Slc27a2 (Long-chain fatty acid transport protein 2), Mus musculus

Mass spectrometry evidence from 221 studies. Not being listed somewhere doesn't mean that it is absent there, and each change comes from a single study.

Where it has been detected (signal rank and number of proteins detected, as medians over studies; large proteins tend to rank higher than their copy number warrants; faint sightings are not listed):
- lacrimal gland [#10 of 1500 (1 study)]
- kidney tubules [#29 of 6100 (2 studies, 21 to 37)]
- kidney [#49 of 4600 (29 studies, middle half 31 to 64)]
- liver [#170 of 4500 (97 studies, middle half 120 to 270)]
- kidney (Mus musculus with Mouse kidney parvovirus) [#120 of 2100 (1 study)]
- hepatocytes [#210 of 3900 (5 studies, 98 to 570)]
- glomerulus [#300 of 4200 (5 studies, 130 to 3200)]
- primary hepatocytes [#350 of 4900 (2 studies, 330 to 370)]
- glomeruli [#580 of 9700 (1 study)]
- kidney cortex [#320 of 1800 (1 study)]
- kidney glomerulus [#730 of 8800 (1 study)]
- urine [#400 of 2000 (1 study)]
- renal proximal tubule cells [#710 of 2000 (1 study)]
- liver-recruited macrophages [#1100 of 4600 (1 study)]
- brown adipose tissue [#1100 of 4300 (11 studies, middle half 800 to 1300)]
- sperm [#1300 of 4200 (3 studies, 930 to 1500)]
- liver sinusoidal endothelial cells [#1800 of 6500 (1 study)]
- abscess interface (Mus musculus with Staphylococcus aureus) [#1100 of 2200 (1 study)]
- small intestine epithelium [#1600 of 4900 (1 study)]
- small intestine [#1800 of 6000 (2 studies, 1500 to 2100)]
- adipose tissue [#2100 of 6500 (1 study)]
- ileum [#2100 of 6100 (1 study)]
- mesangial cells [#1600 of 3500 (1 study)]
- jejunum [#2400 of 7600 (2 studies, 2400 to 2500)]
- mini-oocytes [#2200 of 6000 (1 study)]
- kidney abscess (Mus musculus with Staphylococcus aureus) [#1400 of 2100 (1 study)]
- Paneth cells (Mus musculus with Salmonella enterica) [#2300 of 4600 (1 study)]
- Paneth cells [#2300 of 4600 (1 study)]
- intestine [#3000 of 7600 (3 studies, 840 to 3500)]
- subcutaneous adipose tissue [#3200 of 8700 (1 study)]
- quadriceps muscle [#2300 of 4000 (1 study)]
- gastruloids [#2800 of 5000 (1 study)]
- embryonic stem cells [#3000 of 5800 (10 studies, middle half 2200 to 4100)]
- fetal liver HSPCs [#2500 of 3800 (1 study)]
- hypothalamus [#3400 of 6700 (4 studies, 2500 to 3900)]
- intestinal epithelial cells [#3600 of 7300 (1 study)]
- pluripotent stem cells [#3500 of 7000 (1 study)]
- stomach [#3700 of 7700 (1 study)]
- spermatocytes [#3700 of 7000 (1 study)]
- gastric epithelial cells [#3000 of 4400 (1 study)]
- brain [#4200 of 7600 (8 studies, middle half 3500 to 4400)]
- visceral adipose tissue [#4600 of 8700 (1 study)]
- cerebral cortex [#4500 of 7900 (2 studies, 3600 to 5500)]
- striatum [#4800 of 8800 (1 study)]
- hippocampus [#4500 of 7300 (3 studies, 3900 to 5800)]
- thalamus [#5000 of 8800 (1 study)]
- cortex [#4500 of 6700 (1 study)]
- testis [#5500 of 8600 (3 studies, 5400 to 6900)]

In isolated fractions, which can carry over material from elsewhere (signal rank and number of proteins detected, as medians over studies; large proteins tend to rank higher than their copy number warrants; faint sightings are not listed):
- kidney, integral membranes [#3 of 1700 (1 study)]
- kidney, extracted fraction [#32 of 2300 (1 study)]
- liver, cytoplasm [#110 of 6600 (1 study)]
- kidney, ribosomes [#25 of 310 (1 study)]
- primary hepatocytes, insoluble fraction [#74 of 2200 (1 study)]
- intestine, integral membranes [#75 of 1900 (1 study)]
- kidney tubular epithelial cells, mitochondria [#96 of 1400 (1 study)]
- liver, membranes [#180 of 3500 (1 study)]
- liver, post-nuclear supernatant [#260 of 3800 (1 study)]
- kidney, mitochondria [#170 of 1600 (1 study)]
- liver, mitochondria [#180 of 1800 (8 studies, middle half 150 to 210)]
- liver, pericentric heterochromatin [#240 of 2100 (1 study)]
- liver, nucleus [#390 of 2800 (1 study)]
- kidney, nuclear extract [#700 of 7200 (1 study)]
- liver, nuclear extract [#740 of 6500 (1 study)]
- blood plasma, extracellular vesicles [#370 of 1500 (1 study)]
- primary hepatocytes, culture medium [#540 of 2900 (1 study)]
- brown adipose tissue, mitochondria [#560 of 2700 (2 studies, 230 to 900)]
- liver, extracellular matrix [#630 of 2800 (1 study)]

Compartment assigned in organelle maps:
- endoplasmic reticulum and golgi apparatus [E14TG2a cells]

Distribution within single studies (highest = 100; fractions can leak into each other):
- mesangial cells 100, glomerular endothelial cells 24, podocytes 22
- kidney 100, liver 69, heart 45, skeletal muscle 43, down to spleen 32
- kidney 100, liver 30, brain 6
- kidney 100
- kidney 100, liver 42, brain 9
- kidney 100, liver 39, small intestine 9, stomach 2, down to brain 2
- olfactory bulb 100, tectum 50, striatum 35, cerebellum 30, down to frontal cortex 21

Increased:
- FACS-sorted blood progenitor cells from mice; GATA-2 -77 enhancer mutant vs wild type: 4× (n=3)
- crude mitochondrial fraction from brown adipose tissue of adult mice; cold (6 °C) for 3 days vs thermoneutrality (30 °C): quantified only in cold 3 d (n=3)
- mouse embryonic stem cells (E14TG2a) differentiated towards epiblast-like cells; 48 h of epiblast-like cell induction vs untreated: 1.6× (n=4)
- mouse embryonic stem cells (E14TG2a) differentiated towards epiblast-like cells; 72 h of epiblast-like cell induction vs untreated: 4.2× (n=4)
- mouse E14 embryonic stem cells; mTOR inhibitor (48 h) vs untreated: 1.7× (n=3)
- mouse CCE embryonic stem cells; Lsd1 knockout vs wild type: 1.7× (n=4)
- mini-gut organoids grown from mouse Lgr5+ intestinal stem cells in Matrigel; differentiated enterocyte-like state (Wnt inhibition with IWP-2) vs crypt-like state (Wnt stimulation with CHIR99021): 130× (n=3)
- mini-gut organoids grown in Matrigel from mouse Lgr5+ intestinal stem cells; differentiated (Wnt inhibition, IWP-2) vs crypt-like (Wnt stimulation, CHIR99021): 130× (n=3)
- kidney of C57BL/6J mice; 4 weeks vs 1 week of age: 7× (n=10)
- liver of adult male C57BL/6J mice; high-fat diet vs normal chow diet: 1.6× (n=2)
- liver of female Lal-/- (lysosomal acid lipase-deficient) mice; lanifibranor (30 mg/kg, 21 days) vs vehicle: 3.1× (n=4)
- oocyte-like cells (mini-oocytes) induced in culture from mouse embryonic stem cells vs fully grown oocytes collected from ovaries of mice; 4F mini-oocytes (day 21) vs in vivo fully grown oocytes: 9.4× (n=3)
- oocyte-like cells (mini-oocytes) induced in culture from mouse embryonic stem cells vs fully grown oocytes collected from ovaries of mice; 8F mini-oocytes (day 21) vs in vivo fully grown oocytes: 17× (n=3)
- primary hepatocytes isolated from liver of adult male C57BL/6NTac mice and 2D-cultured vs liver of adult male C57BL/6NTac mice; 24 h 2D culture of primary hepatocytes vs whole liver: 8× (n=8)
- subcutaneous white adipose tissue of male C57BL/6J mice; cold (5 °C) vs thermoneutral (30 °C), 3 weeks: 8.4× (n=5)

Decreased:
- brown adipose tissue of mice; Emc3 knockout vs floxed control: 1.6× (n=3)
- EpCAM+ colonic epithelial cells sorted from distal colon of C57BL/6 mice; C. rodentium-attached vs non-attached cells, wild-type infection at 6 dpi: 1.6× (n=3)
- 46C mouse embryonic stem cells; 2i + LIF medium vs serum + LIF medium: 5× (n=2)
- mouse CCE embryonic stem cells; wild-type LSD1 rescue vs Lsd1 knockout: 1.5× (n=4)
- mouse embryonic stem cell-derived gastruloids; 120 h vs 0 h: 2.6× (n=3)
- kidney of adult mice; unilateral ureteral obstruction vs sham operation: 8× (n=5)
- liver of C57BL/6N-background mice; Apc/Smad4 intestinal cancer cachexia vs wild-type littermates, females: 1.6× (n=2)
- liver of BALB/c nude mice; SEKI melanoma xenograft cachexia vs tumour-free controls, females: 1.4× (n=2)
- liver of male C57BL/6 mice; CCl4 vs olive oil control: 1.3× (n=3)
- livers of adult female mice after 24 h fasting; hepatocyte Tsc1 knockout with RagA GTP vs wild type: 1.5× (n=4)
- liver of mice; liver-specific Lonp1 knockout vs wild type: 2.6× (n=3)
- liver of mice; long-acting glucagon analogue vs vehicle, chow diet: 1.7× (n=4)
- sorted male germ cells from mouse testis; zygotene vs leptotene spermatocytes: 1.8× (n=3)
- sorted male germ cells from mouse testis; early diplotene vs late pachytene spermatocytes: 1.7× (n=3)
- tear fluid of C57BL/6 mice; female vs male, in young mice: quantified only in young male (n=9)

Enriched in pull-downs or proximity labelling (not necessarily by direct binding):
- biotinylated proteins captured from hippocampal CA1 pyramidal neurons of mice; PSD95 intrabody-TurboID vs control TurboID, wild-type mice, 6 months: quantified only in WT 6m PSD95 (n=4)
- immunoprecipitates from liver nuclear extracts of mice; anti-PER2 immunoprecipitation vs IgG control, wild-type extract: 2.4× (n=2)
- pull-downs with avidin beads from mouse liver lysate; RACK2 pull-down vs beads without RACK2: 4.6× (n=2)
- pull-downs with avidin beads from mouse liver lysate; RACK2 pull-down vs beads without RACK2, both with 10 uM KIKIC peptide: 2.3× (n=2)
- anti-human alpha-1 antitrypsin immunoprecipitates from livers of male C57BL/6J mice; anti-Z-AAT immunoprecipitation in PiZ mice vs in wild-type mice: 5.3× (n=4)
- chromatin immunoprecipitates from formaldehyde-crosslinked lung of C57BL/6N mice; CLOCK pull-down vs IgG control, ZT7: quantified only in CLOCK ZT7 (n=3)

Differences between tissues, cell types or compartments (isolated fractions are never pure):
- Mus musculus; abscess interface vs cortex, 10 days post infection: quantified only in Cortex 10 dpi (n=2)
- Mus musculus; dorsal spinal cord vs dorsal root ganglia: quantified only in Spinal cord (n=6)
- Mus musculus; villi vs crypts, both pair-fed: 1.6× lower (n=7)
- Mus musculus ribosomes; kidney vs liver: 8.2× higher (n=4)
- Mus musculus; kidney vs brain: 17× higher (n=2)
- Mus musculus; kidney vs brain: 11× higher (n=2)
- Mus musculus; abscess vs cortex, 4 days post infection: 11× lower (n=3)
- Mus musculus; abscess vs cortex, 10 days post infection: quantified only in Cortex 10 dpi (n=2)
- Mus musculus; Lgr5-high cells vs Lgr5-low cells: 1.5× higher (n=12)
- Mus musculus; liver vs kidney: 1.4× lower (n=4)
- Mus musculus; liver vs brain: 5.2× higher (n=2)
- Mus musculus; liver vs brain: 4.8× higher (n=2)
- Mus musculus; lung vs kidney: quantified only in kidney (n=3)
- Mus musculus membranes; lung vs liver: 130× lower (n=3)
- Mus musculus; mesangial cells vs endothelial cells: 4.2× higher (n=5)

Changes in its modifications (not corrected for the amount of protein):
- Y181 phosphorylation (O35488): quiescent primary lung fibroblasts from mice, grown to confluence in culture; 32 °C vs 37 °C, both in 350 mOsm/l medium: 2.4× lower (n=2)